CHLRE_17g705500v5 (Pherophorin domain-containing protein) in Chlamydomonas reinhardtii

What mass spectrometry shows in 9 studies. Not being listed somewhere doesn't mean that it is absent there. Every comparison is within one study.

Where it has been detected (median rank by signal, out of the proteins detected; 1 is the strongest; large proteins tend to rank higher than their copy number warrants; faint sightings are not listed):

• cultured cells [rank 1400 of 3100 (8 studies, middle half 1200 to 1900)]

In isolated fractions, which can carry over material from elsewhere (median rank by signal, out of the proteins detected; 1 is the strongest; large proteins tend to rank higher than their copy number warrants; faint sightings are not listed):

• cultured cells, extracellular vesicles [rank 39 of 1400 (1 study)]

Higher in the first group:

• Chlamydomonas reinhardtii CC-4349 cells grown photoautotrophically; very low CO2 (24 h) vs high CO2, in wild type: 2.1-fold (n=6)